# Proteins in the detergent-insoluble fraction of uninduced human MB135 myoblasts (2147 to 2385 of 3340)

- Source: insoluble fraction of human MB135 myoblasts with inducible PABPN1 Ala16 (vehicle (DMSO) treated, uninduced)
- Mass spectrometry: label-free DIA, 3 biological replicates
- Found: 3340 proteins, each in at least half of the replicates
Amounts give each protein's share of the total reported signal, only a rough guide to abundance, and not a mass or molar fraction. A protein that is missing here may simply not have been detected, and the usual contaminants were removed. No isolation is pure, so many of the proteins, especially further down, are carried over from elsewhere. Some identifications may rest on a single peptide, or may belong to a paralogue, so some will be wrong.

| Gene | Name | Share (ppm) | Detected in |
| --- | --- | --- | --- |
| AGFG1 | Arf-GAP domain and FG repeat-containing protein 1 | 6.7 | 3/3 |
| NOL8 | Nucleolar protein 8 | 6.7 | 2/3 |
| TXNDC12 | Thioredoxin domain-containing protein 12 | 6.7 | 3/3 |
| MED16 | Mediator of RNA polymerase II transcription subunit 16 | 6.7 | 3/3 |
| ARHGEF6 | Rho guanine nucleotide exchange factor 6 | 6.7 | 3/3 |
| NDUFS8 | NADH dehydrogenase [ubiquinone] iron-sulfur protein 8, mitochondrial | 6.7 | 3/3 |
| ATXN2L | Ataxin-2-like protein | 6.7 | 3/3 |
| HUWE1 | E3 ubiquitin-protein ligase HUWE1 | 6.6 | 3/3 |
| ALDH6A1 | Methylmalonate-semialdehyde/malonate-semialdehyde dehydrogenase [acylating], mitochondrial | 6.6 | 3/3 |
| PAXBP1 | PAX3- and PAX7-binding protein 1 | 6.6 | 3/3 |
| UACA | Uveal autoantigen with coiled-coil domains and ankyrin repeats | 6.6 | 3/3 |
| GTF3C2 | General transcription factor 3C polypeptide 2 | 6.6 | 3/3 |
| INTS5 | Integrator complex subunit 5 | 6.6 | 3/3 |
| SEC13 | Protein SEC13 homolog | 6.6 | 3/3 |
| LRRC47 | Leucine-rich repeat-containing protein 47 | 6.6 | 3/3 |
| NHERF1 | Na(+)/H(+) exchange regulatory cofactor NHE-RF1 | 6.6 | 3/3 |
| PIAS1 | E3 SUMO-protein ligase PIAS1 | 6.6 | 3/3 |
| FAM98B | Protein FAM98B | 6.5 | 3/3 |
| SYPL1 | Synaptophysin-like protein 1 | 6.5 | 3/3 |
| CELF1 | CUGBP Elav-like family member 1 | 6.5 | 2/3 |
| GGT5 | Glutathione hydrolase 5 proenzyme | 6.5 | 3/3 |
| SRPK2 | SRSF protein kinase 2 | 6.5 | 3/3 |
| LEO1 | RNA polymerase-associated protein LEO1 | 6.5 | 3/3 |
| CENPP | Centromere protein P | 6.5 | 3/3 |
| SLC37A4 | Glucose-6-phosphate exchanger SLC37A4 | 6.5 | 2/3 |
| TAF6L | TAF6-like RNA polymerase II p300/CBP-associated factor-associated factor 65 kDa subunit 6L | 6.5 | 3/3 |
| NKAP | NF-kappa-B-activating protein | 6.5 | 3/3 |
| COPB2 | Coatomer subunit beta' | 6.4 | 3/3 |
| INTS2 | Integrator complex subunit 2 | 6.4 | 3/3 |
| NSD3 | Histone-lysine N-methyltransferase NSD3 | 6.4 | 3/3 |
| HOXC12 | Homeobox protein Hox-C12 | 6.4 | 2/3 |
| RPRD2 | Regulation of nuclear pre-mRNA domain-containing protein 2 | 6.4 | 3/3 |
| EP400 | E1A-binding protein p400 | 6.4 | 3/3 |
| PLCB4 | 1-phosphatidylinositol 4,5-bisphosphate phosphodiesterase beta-4 | 6.4 | 3/3 |
| TNPO2/TNPO1 | Transportin-2 | 6.4 | 3/3 |
| ZNF174 | Zinc finger protein 174 | 6.4 | 3/3 |
| ARL8B | ADP-ribosylation factor-like protein 8B | 6.4 | 3/3 |
| TMT1A | Thiol S-methyltransferase TMT1A | 6.4 | 3/3 |
| FAF2 | FAS-associated factor 2 | 6.4 | 3/3 |
| CDK7 | Cyclin-dependent kinase 7 | 6.4 | 3/3 |
| SLAIN2 | SLAIN motif-containing protein 2 | 6.3 | 2/3 |
| DDX60L | Probable ATP-dependent RNA helicase DDX60-like | 6.3 | 3/3 |
| NHLRC2 | NHL repeat-containing protein 2 | 6.3 | 2/3 |
| BACC1 | BPTF-associated chromatin complex component 1 | 6.3 | 3/3 |
| MIS12 | Protein MIS12 homolog | 6.3 | 3/3 |
| ACSL1 | Long-chain-fatty-acid--CoA ligase 1 | 6.3 | 3/3 |
| KMT5B | Histone-lysine N-methyltransferase KMT5B | 6.3 | 3/3 |
| PLAA | Phospholipase A-2-activating protein | 6.3 | 3/3 |
| EED | Polycomb protein EED | 6.3 | 3/3 |
| GAA | Lysosomal alpha-glucosidase | 6.3 | 3/3 |
| HMGCL | Hydroxymethylglutaryl-CoA lyase, mitochondrial | 6.3 | 2/3 |
| ARCN1 | Coatomer subunit delta | 6.3 | 3/3 |
| GALK1 | Galactokinase | 6.3 | 2/3 |
| LOXL1 | Lysyl oxidase homolog 1 | 6.3 | 3/3 |
| SLC25A12/SLC25A13 | Electrogenic aspartate/glutamate antiporter SLC25A12, mitochondrial | 6.3 | 3/3 |
| GLO1 | Lactoylglutathione lyase | 6.2 | 3/3 |
| CACTIN | Splicing factor Cactin | 6.2 | 3/3 |
| ZMYM2 | Zinc finger MYM-type protein 2 | 6.2 | 3/3 |
| UQCRB | Cytochrome b-c1 complex subunit 7 | 6.2 | 3/3 |
| EMP3 | Epithelial membrane protein 3 | 6.2 | 3/3 |
| UBTD1 | Ubiquitin domain-containing protein 1 | 6.2 | 3/3 |
| FDPS | Farnesyl pyrophosphate synthase | 6.2 | 3/3 |
| NCLN | BOS complex subunit NCLN | 6.2 | 2/3 |
| DPY19L1 | Protein C-mannosyl-transferase DPY19L1 | 6.2 | 3/3 |
| CSTF1 | Cleavage stimulation factor subunit 1 | 6.2 | 3/3 |
| ZNF687 | Zinc finger protein 687 | 6.1 | 3/3 |
| ADNP2 | Activity-dependent neuroprotector homeobox protein 2 | 6.1 | 3/3 |
| BLVRA | Biliverdin reductase A | 6.1 | 2/3 |
| LPP | Lipoma-preferred partner | 6.1 | 3/3 |
| NUDT5 | ADP-sugar pyrophosphatase | 6.1 | 3/3 |
| ALDH4A1 | Delta-1-pyrroline-5-carboxylate dehydrogenase, mitochondrial | 6.1 | 3/3 |
| ATP6V1H | V-type proton ATPase subunit H | 6.1 | 3/3 |
| TXNRD1 | Thioredoxin reductase 1, cytoplasmic | 6.1 | 2/3 |
| TRIO | Triple functional domain protein | 6.1 | 3/3 |
| PAPSS1 | Bifunctional 3'-phosphoadenosine 5'-phosphosulfate synthase 1 | 6.1 | 3/3 |
| FIS1 | Mitochondrial fission 1 protein | 6.1 | 3/3 |
| SIN3B | Paired amphipathic helix protein Sin3b | 6.1 | 3/3 |
| ABCE1 | ATP-binding cassette sub-family E member 1 | 6.1 | 3/3 |
| ADAM10 | Disintegrin and metalloproteinase domain-containing protein 10 | 6.1 | 3/3 |
| FARP1 | FERM, ARHGEF and pleckstrin domain-containing protein 1 | 6.1 | 3/3 |
| PHLDB2 | Pleckstrin homology-like domain family B member 2 | 6 | 3/3 |
| SUGT1 | Protein SGT1 homolog | 6 | 2/3 |
| GLE1 | mRNA export factor GLE1 | 6 | 3/3 |
| SARS1 | Serine--tRNA ligase, cytoplasmic | 6 | 3/3 |
| ASS1 | Argininosuccinate synthase | 6 | 3/3 |
| SUPT5H | Transcription elongation factor SPT5 | 6 | 3/3 |
| ELOC | Elongin-C | 6 | 2/3 |
| PSMD5 | 26S proteasome non-ATPase regulatory subunit 5 | 6 | 3/3 |
| TMEM263 | Transmembrane protein 263 | 6 | 3/3 |
| STEAP3 | Metalloreductase STEAP3 | 6 | 2/3 |
| NCAPD3 | Condensin-2 complex subunit D3 | 5.9 | 3/3 |
| PCYOX1 | Prenylcysteine oxidase 1 | 5.9 | 3/3 |
| GATD3 | Glutamine amidotransferase-like class 1 domain-containing protein 3, mitochondrial | 5.9 | 2/3 |
| NR2C2 | Nuclear receptor subfamily 2 group C member 2 | 5.9 | 3/3 |
| ENO2 | Gamma-enolase | 5.9 | 3/3 |
| SNX5 | Sorting nexin-5 | 5.9 | 2/3 |
| PHC3 | Polyhomeotic-like protein 3 | 5.9 | 3/3 |
| ANAPC1 | Anaphase-promoting complex subunit 1 | 5.9 | 3/3 |
| PHF1 | PHD finger protein 1 | 5.9 | 3/3 |
| RB1 | Retinoblastoma-associated protein | 5.9 | 3/3 |
| S100A4 | Protein S100-A4 | 5.9 | 3/3 |
| AKR1C3 | Aldo-keto reductase family 1 member C3 | 5.9 | 2/3 |
| TULP3 | Tubby-related protein 3 | 5.9 | 3/3 |
| NBN | Nibrin | 5.9 | 3/3 |
| ARHGEF12 | Rho guanine nucleotide exchange factor 12 | 5.9 | 2/3 |
| CHAF1B | Chromatin assembly factor 1 subunit B | 5.9 | 3/3 |
| RCN3 | Reticulocalbin-3 | 5.9 | 2/3 |
| NUCKS1 | Nuclear ubiquitous casein and cyclin-dependent kinase substrate 1 | 5.8 | 3/3 |
| EXOSC3 | Exosome complex component RRP40 | 5.8 | 3/3 |
| SIX1/SIX2 | Homeobox protein SIX1 | 5.8 | 3/3 |
| DAP3 | Small ribosomal subunit protein mS29 | 5.8 | 3/3 |
| HASPIN | Serine/threonine-protein kinase haspin | 5.8 | 3/3 |
| WDR77 | Methylosome protein WDR77 | 5.8 | 3/3 |
| CDIPT | CDP-diacylglycerol--inositol 3-phosphatidyltransferase | 5.8 | 3/3 |
| ACSL3 | Fatty acid CoA ligase Acsl3 | 5.8 | 3/3 |
| RAB29 | Ras-related protein Rab-7L1 | 5.8 | 3/3 |
| MKRN2 | E3 ubiquitin-protein ligase makorin-2 | 5.8 | 3/3 |
| FKBP9 | Peptidyl-prolyl cis-trans isomerase FKBP9 | 5.8 | 2/3 |
| ZNF148 | Zinc finger protein 148 | 5.8 | 2/3 |
| COPE | Coatomer subunit epsilon | 5.8 | 3/3 |
| TRIP4 | Activating signal cointegrator 1 | 5.8 | 2/3 |
| MXRA8 | Matrix remodeling-associated protein 8 | 5.8 | 2/3 |
| ARMCX1 | Armadillo repeat-containing X-linked protein 1 | 5.8 | 2/3 |
| FAM111A | Serine protease FAM111A | 5.8 | 3/3 |
| MTAP | S-methyl-5'-thioadenosine phosphorylase | 5.8 | 3/3 |
| PORCN | Protein-serine O-palmitoleoyltransferase porcupine | 5.7 | 3/3 |
| COL5A3 | Collagen alpha-3(V) chain | 5.7 | 2/3 |
| APEH | Acylamino-acid-releasing enzyme | 5.7 | 2/3 |
| DPP7 | Dipeptidyl peptidase 2 | 5.7 | 2/3 |
| INF2 | Inverted formin-2 | 5.7 | 3/3 |
| TXNRD2 | Thioredoxin reductase 2, mitochondrial | 5.7 | 2/3 |
| MRPS23 | Small ribosomal subunit protein mS23 | 5.7 | 3/3 |
| RPP40 | Ribonuclease P protein subunit p40 | 5.7 | 3/3 |
| IWS1 | Protein IWS1 homolog | 5.7 | 3/3 |
| PTPN14 | Tyrosine-protein phosphatase non-receptor type 14 | 5.7 | 3/3 |
| SMTN | Smoothelin | 5.7 | 3/3 |
| ANP32E | Acidic leucine-rich nuclear phosphoprotein 32 family member E | 5.7 | 3/3 |
| TSR1 | Pre-rRNA-processing protein TSR1 homolog | 5.7 | 3/3 |
| ECM1 | Extracellular matrix protein 1 | 5.7 | 3/3 |
| FHL1 | Four and a half LIM domains protein 1 | 5.7 | 3/3 |
| VAPB | Vesicle-associated membrane protein-associated protein B/C | 5.7 | 2/3 |
| ACAA1 | 3-ketoacyl-CoA thiolase, peroxisomal | 5.7 | 3/3 |
| LYPLA1 | Acyl-protein thioesterase 1 | 5.7 | 3/3 |
| ECHDC1 | Ethylmalonyl-CoA decarboxylase | 5.7 | 3/3 |
| RBPJ | Recombining binding protein suppressor of hairless | 5.7 | 3/3 |
| SCAF11 | Protein SCAF11 | 5.7 | 3/3 |
| WDR26 | WD repeat-containing protein 26 | 5.6 | 3/3 |
| CTSL | Procathepsin L | 5.6 | 3/3 |
| SH3BGRL | Adapter SH3BGRL | 5.6 | 3/3 |
| ATP6V1D | V-type proton ATPase subunit D | 5.6 | 2/3 |
| ARFGAP1 | ADP-ribosylation factor GTPase-activating protein 1 | 5.6 | 2/3 |
| STBD1 | Starch-binding domain-containing protein 1 | 5.6 | 3/3 |
| ASH1L | Histone-lysine N-methyltransferase ASH1L | 5.6 | 3/3 |
| FEN1 | Flap endonuclease 1 | 5.6 | 2/3 |
| REV3L | DNA polymerase zeta catalytic subunit | 5.6 | 3/3 |
| VTA1 | Vacuolar protein sorting-associated protein VTA1 homolog | 5.6 | 3/3 |
| TEAD1 | Transcriptional enhancer factor TEF-1 | 5.6 | 3/3 |
| SELENOH | Selenoprotein H | 5.6 | 3/3 |
| NDUFC2 | NADH dehydrogenase [ubiquinone] 1 subunit C2 | 5.6 | 3/3 |
| KARS1 | Lysine--tRNA ligase | 5.6 | 3/3 |
| TIMM44 | Mitochondrial import inner membrane translocase subunit TIM44 | 5.6 | 3/3 |
| RNPC3 | RNA-binding region-containing protein 3 | 5.6 | 2/3 |
| EDC4 | Enhancer of mRNA-decapping protein 4 | 5.6 | 3/3 |
| PTPN2 | Tyrosine-protein phosphatase non-receptor type 2 | 5.5 | 2/3 |
| DNAJA2 | DnaJ homolog subfamily A member 2 | 5.5 | 3/3 |
| DRG1 | Developmentally-regulated GTP-binding protein 1 | 5.5 | 3/3 |
| GRSF1 | G-rich sequence factor 1 | 5.5 | 2/3 |
| ERCC2 | General transcription and DNA repair factor IIH helicase subunit XPD | 5.5 | 3/3 |
| PAXX | Protein PAXX | 5.5 | 3/3 |
| EPHA2 | Ephrin type-A receptor 2 | 5.5 | 3/3 |
| EIF5 | Eukaryotic translation initiation factor 5 | 5.5 | 3/3 |
| OSBPL5 | Oxysterol-binding protein-related protein 5 | 5.5 | 3/3 |
| CACYBP | Calcyclin-binding protein | 5.5 | 3/3 |
| ZC3H4 | Zinc finger CCCH domain-containing protein 4 | 5.5 | 2/3 |
| COPG1 | Coatomer subunit gamma-1 | 5.5 | 3/3 |
| ZBTB1 | Zinc finger and BTB domain-containing protein 1 | 5.5 | 3/3 |
| KRT18 | Keratin, type I cytoskeletal 18 | 5.5 | 3/3 |
| HOMER3 | Homer protein homolog 3 | 5.5 | 3/3 |
| CARM1 | Histone-arginine methyltransferase CARM1 | 5.5 | 3/3 |
| RAPSN | 43 kDa receptor-associated protein of the synapse | 5.5 | 3/3 |
| SUDS3 | Sin3 histone deacetylase corepressor complex component SDS3 | 5.4 | 3/3 |
| MAFK | Transcription factor MafK | 5.4 | 2/3 |
| SNAP91/PICALM | Clathrin coat assembly protein AP180 | 5.4 | 3/3 |
| NDUFB5 | NADH dehydrogenase [ubiquinone] 1 beta subcomplex subunit 5, mitochondrial | 5.4 | 2/3 |
| POLDIP2 | Polymerase delta-interacting protein 2 | 5.4 | 3/3 |
| MMUT | Methylmalonyl-CoA mutase, mitochondrial | 5.4 | 3/3 |
| DCAF1 | DDB1- and CUL4-associated factor 1 | 5.4 | 3/3 |
| POM121C | Nuclear envelope pore membrane protein POM 121C | 5.4 | 3/3 |
| MT-CYB | Cytochrome b | 5.3 | 3/3 |
| DPP4 | Dipeptidyl peptidase 4 | 5.3 | 3/3 |
| RPP30 | Ribonuclease P protein subunit p30 | 5.3 | 3/3 |
| VCAN | Versican core protein | 5.3 | 3/3 |
| INTS14 | Integrator complex subunit 14 | 5.3 | 3/3 |
| GPC6 | Glypican-6 | 5.3 | 3/3 |
| TOMM22 | Mitochondrial import receptor subunit TOM22 homolog | 5.3 | 2/3 |
| RAB8A/RAB1A/RAB8B/… | Ras-related protein Rab-8A | 5.3 | 2/3 |
| TRIM56 | E3 ubiquitin-protein ligase TRIM56 | 5.3 | 3/3 |
| LPXN | Leupaxin | 5.3 | 3/3 |
| CIP2A | Protein CIP2A | 5.3 | 3/3 |
| CCDC77 | Coiled-coil domain-containing protein 77 | 5.3 | 2/3 |
| NMNAT1 | Nicotinamide/nicotinic acid mononucleotide adenylyltransferase 1 | 5.3 | 3/3 |
| GOLPH3 | Golgi phosphoprotein 3 | 5.3 | 2/3 |
| BRD2 | Bromodomain-containing protein 2 | 5.2 | 3/3 |
| TPP2 | Tripeptidyl-peptidase 2 | 5.2 | 3/3 |
| CCDC22 | Coiled-coil domain-containing protein 22 | 5.2 | 3/3 |
| CHLSN | Protein cholesin | 5.2 | 3/3 |
| MRGBP | MRG/MORF4L-binding protein | 5.2 | 2/3 |
| TENT4B | Terminal nucleotidyltransferase 4B | 5.2 | 3/3 |
| ANXA7 | Annexin A7 | 5.2 | 2/3 |
| HIBCH | 3-hydroxyisobutyryl-CoA hydrolase, mitochondrial | 5.2 | 3/3 |
| MRPL22 | Large ribosomal subunit protein uL22m | 5.2 | 3/3 |
| CEP170 | Centrosomal protein of 170 kDa | 5.2 | 3/3 |
| SACM1L | Phosphatidylinositol-3-phosphatase SAC1 | 5.2 | 3/3 |
| SIPA1L3 | Signal-induced proliferation-associated 1-like protein 3 | 5.2 | 3/3 |
| NOL12 | Nucleolar protein 12 | 5.2 | 3/3 |
| MSH2 | DNA mismatch repair protein Msh2 | 5.2 | 3/3 |
| HSD17B12 | Very-long-chain 3-oxoacyl-CoA reductase | 5.2 | 2/3 |
| TUBG1/TUBG2 | Tubulin gamma-1 chain | 5.2 | 3/3 |
| MAGT1 | Dolichyl-diphosphooligosaccharide--protein glycosyltransferase subunit MAGT1 | 5.2 | 2/3 |
| PTMS | Parathymosin | 5.2 | 2/3 |
| SGF29 | SAGA-associated factor 29 | 5.2 | 2/3 |
| SORBS3 | Vinexin | 5.2 | 2/3 |
| DAAM2 | Disheveled-associated activator of morphogenesis 2 | 5.2 | 3/3 |
| PSD3 | PH and SEC7 domain-containing protein 3 | 5.2 | 3/3 |
| RBMXL1 | RNA binding motif protein, X-linked-like-1 | 5.2 | 2/3 |
| SORT1 | Sortilin | 5.1 | 3/3 |
| IRF2BPL | Probable E3 ubiquitin-protein ligase IRF2BPL | 5.1 | 2/3 |
| TBP | TATA-box-binding protein | 5.1 | 3/3 |
| NDUFA12 | NADH dehydrogenase [ubiquinone] 1 alpha subcomplex subunit 12 | 5.1 | 3/3 |
| FMNL1 | Formin-like protein 1 | 5.1 | 2/3 |
| TOMM70 | Mitochondrial import receptor subunit TOM70 | 5.1 | 2/3 |
| PRDM2 | PR domain zinc finger protein 2 | 5.1 | 2/3 |
| NCSTN | Nicastrin | 5.1 | 3/3 |
| LSM12 | Protein LSM12 | 5.1 | 3/3 |
| TNRC18 | Trinucleotide repeat-containing gene 18 protein | 5.1 | 3/3 |
| RIOX1 | Ribosomal oxygenase 1 | 5.1 | 2/3 |
| HNRNPLL | Heterogeneous nuclear ribonucleoprotein L-like | 5.1 | 3/3 |
| ZCCHC9 | Zinc finger CCHC domain-containing protein 9 | 5.1 | 2/3 |
| CEP68 | Centrosomal protein of 68 kDa | 5 | 3/3 |